BSG Basigin, Equus caballus [A0A3Q2GVR9]

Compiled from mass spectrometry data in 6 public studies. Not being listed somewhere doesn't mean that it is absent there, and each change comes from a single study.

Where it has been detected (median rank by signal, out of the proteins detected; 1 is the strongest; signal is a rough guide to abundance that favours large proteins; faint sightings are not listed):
  seminal plasma; rank 250 of 550 (1 study)
  articular cartilage; rank 610 of 3000 (1 study)
  myofibroblasts; rank 720 of 3200 (1 study)
  superficial digital flexor tendon; rank 1200 of 4600 (1 study)
  deep digital flexor tendon; rank 1100 of 3900 (1 study)
  left ventricle; rank 1300 of 4500 (1 study)
  left atrium; rank 1400 of 3500 (2 studies, 1300 to 1500)
  common digital extensor tendon; rank 1400 of 3800 (1 study)
  right ventricle; rank 1700 of 4600 (1 study)
  right atrium; rank 2000 of 4800 (1 study)